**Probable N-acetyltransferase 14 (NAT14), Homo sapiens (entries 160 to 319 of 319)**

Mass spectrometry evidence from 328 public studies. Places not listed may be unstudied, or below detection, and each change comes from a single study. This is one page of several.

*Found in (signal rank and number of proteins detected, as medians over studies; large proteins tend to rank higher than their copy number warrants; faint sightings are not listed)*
• SK-MEL-28 cells: #5300 of 11000 (1 study)
• Mast97 cells: #4800 of 8700 (1 study)
• pericytes (Homo sapiens with Human immunodeficiency virus 1 with Severe acute respiratory syndrome coronavirus 2): #4200 of 6500 (1 study)
• MAST109 cells: #4900 of 8700 (1 study)
• pericytes (Homo sapiens with Severe acute respiratory syndrome coronavirus 2): #4200 of 6500 (1 study)
• THP-1 cells: #4400 of 7100 (1 study)
• iPSC-derived retinal pigment epithelium: #4600 of 7600 (1 study)
• Huh7 cells (Homo sapiens with SARS coronavirus): #4300 of 6500 (1 study)
• foreskin fibroblasts: #5000 of 9000 (1 study)
• osteosarcoma cells: #4500 of 7100 (1 study)
• CD8+ CAR-T cells: #4300 of 6400 (1 study)
• embryoid bodies: #4600 of 7200 (1 study)
• SNU-C5 cells (Homo sapiens with Escherichia coli): #5100 of 9100 (1 study)
• kidney tubular epithelial cells: #5200 of 9200 (1 study)
• thoracic aorta: #4500 of 6800 (1 study)
• leukemic stem/progenitor cells: #4800 of 7800 (1 study)
• MD55A3 cells: #4800 of 7700 (1 study)
• LNCaP AI cells: #4500 of 6700 (1 study)
• SW620 cells: #4500 of 6700 (2 studies, 4400 to 4600)
• TEX cells: #4500 of 6800 (1 study)
• GSC456 glioblastoma stem cells: #4600 of 7000 (1 study)
• SNU-C5 cells: #4900 of 8000 (1 study)
• NCI-H1975 cells: #5000 of 7900 (1 study)
• lung: #5200 of 8800 (1 study)
• prostate cancer organoids: #4800 of 7100 (1 study)
• 1321N1 cells: #5900 of 11000 (1 study)
• A549 cells (Homo sapiens with Influenza A virus): #5300 of 8800 (2 studies, 4800 to 5900)
• WM239A cells: #4800 of 7100 (1 study)
• hippocampal graft (Homo sapiens with Mus musculus): #5000 of 7600 (1 study)
• pancreatic tumor: #5000 of 7600 (1 study)
• mobilized peripheral blood CD34+ cells: #5300 of 8300 (1 study)
• BT-549 cells: #5000 of 7500 (1 study)
• trophectoderm-like cells: #5400 of 8600 (1 study)
• microglia: #5000 of 7200 (1 study)
• Caco-2 cells: #5000 of 7400 (1 study)
• Caco-2 cells (Homo sapiens with Severe acute respiratory syndrome coronavirus 2): #5100 of 7400 (1 study)
• iPSC-derived neuronal cells: #5200 of 7600 (1 study)
• HEK293 Flp-In cells: #5500 of 8400 (1 study)
• 293T cells: #5300 of 7600 (1 study)
• T-REx-293 cells: #6000 of 8900 (1 study)
• MDA-MB-468 cells: #7200 of 11000 (1 study)

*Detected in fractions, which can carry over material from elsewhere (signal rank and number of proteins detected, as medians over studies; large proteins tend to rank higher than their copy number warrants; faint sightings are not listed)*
• HEK293 cells, polysome fractions 11-20: #370 of 2300 (1 study)
• NLF cells, plasma membrane: #910 of 4300 (1 study)
• ARPE-19 cells, late endosomes: #680 of 2400 (1 study)
• glioblastoma cells, mitochondria-associated membranes: #1400 of 7500 (1 study)
• HEK293T cells, REEP5-positive ER membrane vesicles: #1000 of 3700 (1 study)
• HEK293 cells, mitochondria: #1500 of 7000 (2 studies, 1200 to 1800)
• NBL-S cells, plasma membrane: #1300 of 4800 (1 study)
• neuroblastoma xenograft, plasma membrane: #1200 of 4500 (1 study)

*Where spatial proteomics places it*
• endoplasmic reticulum: Flp-In 293 cells, MRC-5 cells, U2OS cells, HEK293 cells, THP-1 cells, iNeurons, CFBE41o- cells, A549 cells

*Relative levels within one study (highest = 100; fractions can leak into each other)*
• thyroid cancer cells 100, central nervous system cancer cell lines 97, autonomic ganglia cancer cell lines 91, soft tissue cancer cell lines 88, down to large intestine cancer cell lines 37
• BT-549 cells 100, HCC1937 cells 79, HCC70 cells 78, MCF7 cells 70, down to HCC1954 cells 54
• MDA-MB-157 cells 100, CAL-51 cells 53, MCF7 cells 52, BT-20 cells 51, down to HCC38 cells 35
• SUM185PE cells 100, BT-549 cells 41, HCC1937 cells 37, MDA-MB-231 cells 30, down to HCC2157 cells 20
• hepatic stellate cells 100, liver sinusoidal endothelial cells 22
• RPMI-7951 cells 100, A375 cells 46, SK-MEL-3 cells 42, SH-4 cells 37, down to G-361 cells 13
• KARPAS-45 cells 100, P12-ICHIKAWA cells 92, MOLT-14 cells 79, COG-LL-317 cells 79, down to SUP-B15 cells 26
• COR-L24 cells 100, TT cells 97, SU.86.86 cells 19, KYSE-270 cells 11
• SNU-182 cells 100, PLC/PRF/5 cells 95, HLF cells 89, Hep3B cells 78, down to SNU-387 cells 22
• SK-MEL-147 cells 100, NCI-H2030 cells 58, K562 cells 55, SK-MEL-2 cells 54, down to LPS141 cells 23
• SNU-182 cells 100, PLC/PRF/5 cells 95, HLF cells 88, Hep3B cells 79, down to PH5CM-LTb1 cells 21
• astrocytes 100, GIN28 cells 81, GIN8 cells 28
• fractions of HEK293T cells: REEP5-positive ER membrane vesicles 100, microsomes 32, whole 20
• fractions of MDA-MB-231 cells: motile vesicles 100, blebbisomes 83, large extracellular vesicles 43, small extracellular vesicles 5

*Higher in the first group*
• doxycycline-induced EWSR1-FLI1 knockdown vs untreated — human A673 Ewing sarcoma cells with doxycycline-inducible EWSR1-FLI1 shRNA — 1.7× (n=3)
• adrenocortical tumour vs normal adrenal tissue — adrenal gland tissue from children — 1.9× (n=32)
• development group (neonates and infants) vs children and adults — brain microvessels isolated from post-mortem human cortex — 4.3× (n=10)
• day 25 vs day 0 of differentiation — human cerebral organoids derived from stem cells — 1.4× (n=4)
• colon tumour vs non-tumour mucosa — extracellular vesicles isolated from the interstitium of human colon tissue — 2.5× (n=10)
• cortical organoids (IDMA medium) vs undifferentiated iPSCs — 10-week cortical organoids differentiated from human induced pluripotent stem cells vs human induced pluripotent stem cells (UCLiOO017-A-1 line) — quantified only in IDMA organoid (n=3)
• 14 days of differentiation (PBS) vs undifferentiated — human neural stem cells differentiated in culture for 14 days vs human neural stem cells in culture — 2× (n=3)
• 120 days of differentiation vs undifferentiated stem cells — human neocortex-derived neuroepithelial stem cell cultures — 2× (n=2)
• embryoid bodies vs iPSCs — embryoid bodies differentiated from human hi12 iPSCs vs human hi12 induced pluripotent stem cells — 2.1× (n=3)
• orthochromatic stage vs polychromatophilic stage — FACS-sorted erythroid cells from in vitro differentiation of human CD34+ hematopoietic stem and progenitor cells — 2.9× (n=4)
• GTPBP8 knockout vs wild type — mitochondria isolated from human HEK293 cells — 2.2× (n=3)
• ATP5F1B knockout vs wild type — human HEK293 cells — 1.5× (n=3)
• DMAC1 knockout vs wild type — human HEK293T cells — 1.7× (n=3)
• MARCHF6 knockout vs non-targeting control — human HEK293T cells — 1.3× (n=3)
• RSL3 vs vehicle (DMSO) — human HT-1080 fibrosarcoma cells — 1.5× (n=3)
• replicative senescent vs proliferative — NP-40-insoluble fraction of human IMR90 lung fibroblasts — 1.6× (n=4)
• serum starvation (0.01% FBS, 1 day) vs complete medium — proliferative early-passage human IMR90 lung fibroblasts — 1.5× (n=3)
• Ngn2-induced neurons (18 days) vs hiPSCs — human hiPSC-derived Ngn2-induced neurons vs human hiPSCs — 3.6× (n=2)
• day 2 vs day 0 of neuronal differentiation — H9 human embryonic stem cells differentiating into induced neurons by NGN2 induction — 1.3× (n=2)
• ATG12 knockout vs wild type — human H9 embryonic stem cell-derived induced neurons at day 20 of differentiation — 1.4× (n=4)
• day 7 of neuronal induction vs undifferentiated iPSCs — human iPSC-derived cells carrying doxycycline-inducible NGN2, cultured feeder-free — 2.5× (n=3)
• day 14 of neuronal induction vs undifferentiated iPSCs — human iPSC-derived cells carrying doxycycline-inducible NGN2, cultured feeder-free — 2.7× (n=3)
• day 17 of differentiation vs day 0 — human induced pluripotent stem cells differentiated into keratinocytes in culture — 3.5× (n=5)
• day 7 of neuronal differentiation vs undifferentiated iPSCs — human KOLF2.1J iPSCs differentiated into neurons in culture — 2.2× (n=5)
• day 10 of neuronal differentiation vs undifferentiated iPSCs — human KOLF2.1J iPSCs differentiated into neurons in culture — 1.7× (n=5)
• day 14 of neuronal differentiation vs undifferentiated iPSCs — human KOLF2.1J iPSCs differentiated into neurons in culture — 1.7× (n=5)
• day 21 of neuronal differentiation vs undifferentiated iPSCs — human KOLF2.1J iPSCs differentiated into neurons in culture — 1.5× (n=5)
• day 4 of differentiation vs day 0 iPSCs — human Ff-I01 iPSCs differentiated into hepatocyte-like cells in 2D culture — 2× (n=2)
• day 7 of differentiation vs day 0 iPSCs — human Ff-I01 iPSCs differentiated into hepatocyte-like cells in 2D culture — 3.5× (n=3)
• day 9 of differentiation vs day 0 iPSCs — human Ff-I01 iPSCs differentiated into hepatocyte-like cells in 2D culture — 3.2× (n=3)
• day 11 of differentiation vs day 0 iPSCs — human Ff-I01 iPSCs differentiated into hepatocyte-like cells in 2D culture — 2.8× (n=3); this study has 3 more such comparisons
• chronic BRAF-inhibitor resistant vs parental, both DMSO-treated — human K029A melanoma cells — 1.7× (n=3)
• compound T (48 h) vs DMSO — human LNCaP cells — 1.6× (n=3)
• day 15 of differentiation vs day 0, wild type — human LUHMES cells differentiated towards neurons in culture — 4.4× (n=3)
• long-term estrogen-deprived (LTED) cells in their own estrogen-free medium vs parental cells in normal medium — human MCF7 breast cancer cells — 2.4× (n=3)
• long-term estrogen deprivation vs parental regular medium — human MCF7 breast cancer cells — 2.5× (n=3)
• palbociclib (7 days) vs DMSO, in serum-containing medium — human MDA-MB-231 breast cancer cells — 1.5× (n=2)
• doxycycline-induced EWSR1-FLI1 knockdown vs untreated — human MHH-ES-1 Ewing sarcoma cells with doxycycline-inducible EWSR1-FLI1 shRNA — 1.7× (n=3)
• 5 uM brequinar (24 h) vs DMSO — human PaTu-8988T pancreatic cancer cells — 1.6× (n=3)
• olaparib plus abiraterone (24 h) vs untreated — patient-derived organoids from metastatic prostate cancer (line B110L) — 1.6× (n=2)
• olaparib plus abiraterone vs olaparib alone (24 h) — patient-derived organoids from metastatic prostate cancer (line B110L) — 1.6× (n=2)
• doxycycline-induced EWSR1-FLI1 knockdown vs untreated — human RD-ES Ewing sarcoma cells with doxycycline-inducible EWSR1-FLI1 shRNA — 2.1× (n=3)
• day 3 vs day 0 of neuronal induction, 2D culture — human ReNcell neural stem cells differentiated into neurons — 1.5× (n=2)
• day 8 vs day 0 of neuronal induction, 2D culture — human ReNcell neural stem cells differentiated into neurons — 1.6× (n=2)
• palbociclib 6 days vs 2 days — human RPE1 cells arrested in G1 with palbociclib — 1.3× (n=3)
• 10 µM TBBPA vs DMSO (8 days) — in vitro differentiated human SGBS adipocytes — 2.3× (n=4)
• 10 µM TCBPA vs DMSO (8 days) — in vitro differentiated human SGBS adipocytes — 1.7× (n=4)
• differentiated vs undifferentiated, wild type — human SH-SY5Y neuroblastoma cells — 1.8× (n=3)
• FT671 vs DMSO, undifferentiated — human SH-SY5Y neuroblastoma cells — 1.7× (n=3)
• retinoic acid in 10% FBS for 6 days vs undifferentiated — human SH-SY5Y neuroblastoma cells — 3× (n=3)
• retinoic acid then retinoic acid plus TPA in 10% FBS for 6 days vs undifferentiated — human SH-SY5Y neuroblastoma cells — 3.1× (n=3)
• differentiation for 10 days vs undifferentiated, wild type — human SH-SY5Y neuroblastoma cells — 1.9× (n=3)
• PMA-differentiated M0 macrophages vs undifferentiated THP-1 monocytes — PMA-differentiated human THP-1 macrophages vs human THP-1 cells — 2.1× (n=3)

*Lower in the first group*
• 22Rv1 prostate cancer cells vs benign RWPE-1 cells, both in MEM — human 22Rv1 prostate cancer cells vs human RWPE-1 benign prostate epithelial cells — 1.5× (n=3)
• SARS-CoV-2 infection vs mock — primary human brain astrocytes cultured from healthy cortical tissue — 1.4× (n=3)
• HIV-1 and SARS-CoV-2 co-infection vs mock — primary human brain astrocytes cultured from healthy cortical tissue — 1.5× (n=3)
• differentiated cells vs stem cells — differentiated epithelial cells of human colon organoids grown in vitro vs stem cells of human colon organoids grown in vitro — 1.8× (n=3)
• BRG1 knockout after 8 months vs early time point — human HCT116 colorectal cancer cells — 1.3× (n=2)
• MLN4924 (2 µM, 24 h) vs DMSO — human HEK293T cells — 2× (n=3)
• venetoclax-azacitidine resistant subline vs parental — human HL-60 acute myeloid leukemia cells — 1.6× (n=4)
• SARS-CoV infection (48 h) vs mock — human Huh7 hepatoma cells — 1.3× (n=3)
• Zika virus infection vs mock, in empty-vector control cells — human Huh7.5 hepatoma cells transduced with lentivirus — 2.4× (n=4)
• dengue virus 2 infection vs mock, in empty-vector control cells — human Huh7.5 hepatoma cells transduced with lentivirus — 3.3× (n=5)
• day 10 vs day 0 of neuronal differentiation — H9 human embryonic stem cells differentiating into induced neurons by NGN2 induction — 1.8× (n=2)
• passage 0 vs day 17 of differentiation — human induced pluripotent stem cells differentiated into keratinocytes in culture — 1.7× (n=5)
• apical-out suspension culture vs Matrigel culture, both in differentiation medium for 6 days — human jejunal enteroids derived from adult stem cells — 1.9× (n=4)
• pitavastatin plus GGPP vs pitavastatin alone, in BRAF-inhibitor resistant cells — human K029A melanoma cells — 1.3× (n=3)
• CDS2 knockout vs control sgRNA — human K562 leukemia cells — 1.8× (n=4)
• CL1-5 cell line vs CL1-0 cell line — membrane proteins from human lung adenocarcinoma cell lines — 1.9× (n=3)
• STAU1 knockdown vs control — human RD embryonal rhabdomyosarcoma cells — 2.3× (n=3)
• day 8 vs day 0 of neuronal induction, 3D culture — human ReNcell neural stem cells differentiated into neurons — 1.3× (n=2)
• day 18 vs day 0 of neuronal induction, 3D culture — human ReNcell neural stem cells differentiated into neurons — 1.5× (n=2)
• enlarged cells vs contact-inhibited cells, both in palbociclib for 6 days — human RPE1 cells arrested in G1 with palbociclib — 1.4× (n=3)
• CDS2 knockout vs control sgRNA — human SK-MEL-2 melanoma cells — 1.5× (n=4)

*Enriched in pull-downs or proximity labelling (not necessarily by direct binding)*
• StcE E447D pull-down vs unenriched lysate — StcE E447D mucin pull-downs from human Capan-2 pancreatic cancer cell lysate vs human Capan-2 pancreatic cancer cell lysate — 24× (n=3)
• TXNDC15-GFP pull-down vs control IP — GFP pull-downs from human cultured epithelial cells — quantified only in TXNDC15-GFP IP (n=2)
• tcDNA TSB-C1 pull-down vs beads alone — streptavidin bead pull-downs from lysates of differentiated human KM571 muscle cells — quantified only in tcDNA TSB-C1 (n=3)
• BirA*-GR pull-down vs BirA* alone, both vehicle-treated — BioID streptavidin pull-downs of BirA*-GR from human Flp-In T-REx 293 cells vs streptavidin pull-downs of BirA* control from human Flp-In T-REx 293 cells — quantified only in GR vehicle (n=2)
• GFP-METTL9 pull-down vs GFP alone — GFP-Trap pull-downs from human HEK-293 T-REx Flp-In cells — quantified only in GFP-METTL9 (n=3)
• SLC6A8 wild-type pull-down vs GFP alone — Strep-Tactin pull-downs from human HEK293 Jump-In cells expressing Strep-HA tagged bait — quantified only in SLC6A8 WT (n=2)
• FAM134B BiCAP pull-down vs control vector pull-down, both with Torin 1 — anti-GFP BiCAP pull-downs from human HEK293T cells co-expressing V1 and V2 constructs — quantified only in FAM134B Torin (n=3)
• alk-16 labelling vs DMSO, both hydroxylamine eluted — click chemistry streptavidin pull-downs (hydroxylamine eluted) from human HEK293T cells — quantified only in alk-16 (n=3)
• TurboID-TMEM120A vs TurboID-NES — streptavidin pull-downs from ER membrane fractions of human HEK293T cells treated with oleic acid — 5.3× (n=3)
• EV RNA-tagged pull-down vs control, 5 h co-incubation — RNA-binding protein pull-downs from human Jurkat T cells co-incubated with EVs from RBE cells — quantified only in EV RNA 5 h (n=3)
• 673A-MA probe pull-down vs DMSO no-probe control — streptavidin pull-downs from human cells with doxycycline-induced NRAS Q61R expression after 14 days of senescence induction — quantified only in 673A-MA probe (n=4)

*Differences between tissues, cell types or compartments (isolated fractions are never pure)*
• FOXJ1-positive vs FOXJ1-negative epithelium — laser-microdissected epithelial cells from human fallopian tube lesions and high-grade serous carcinoma — 1.8× higher (n=25)
• nuclear vs cytoplasmic fraction, mock-infected — Homo sapiens foreskin fibroblasts — 2.7× higher (n=3)
• microsomes vs cell lysate — human HEK293T cells expressing cleavable epitope-tagged REEP5 — 1.5× higher (n=3)
• hepatic stellate cells vs hepatocytes — Homo sapiens — quantified only in Stellate cells (n=3)
• HepG2 cells vs PH5CH hepatocytes — Homo sapiens — 2.1× higher (n=3)
• HLE cells vs PH5CH hepatocytes — Homo sapiens — 2.2× higher (n=3)
• KURAMOCHI vs OVSAHO cells — Homo sapiens — 2.9× higher (n=6)
• KURAMOCHI vs NIHOVCAR3 cells — Homo sapiens — 4.1× higher (n=6)
• MoVes vs small EVs — extracellular vesicles from human MDA-MB-231 breast cancer cells — 17× higher (n=3)
• nucleus vs cytosol — human neural stem cells — 1.5× higher (n=4)
• islets vs exocrine tissue, non-pregnant — Homo sapiens — 3.5× higher (n=6)